Gallus gallus SIPA1L1 Uncharacterized protein [E1BQZ3]

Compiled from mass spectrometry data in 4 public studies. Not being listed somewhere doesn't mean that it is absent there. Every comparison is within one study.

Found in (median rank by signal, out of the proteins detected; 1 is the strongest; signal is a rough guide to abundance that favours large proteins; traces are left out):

- embryonic fibroblasts  #730 of 2300 (1 study)
- bursa of Fabricius (Gallus gallus with Reticuloendotheliosis virus)  #3700 of 5600 (1 study)

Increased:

- day 6 vs day 1 of chondrogenic culture — chondrogenic micromass cultures from chicken embryonic limb bud chondroprogenitor cells — 1.6-fold (n=3)

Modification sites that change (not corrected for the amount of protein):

- S1565 phosphorylation (E1BQZ3): 4 h incubation at 37.8 °C vs diapause — chicken embryos (blastoderm) — 1.3-fold higher (n=3)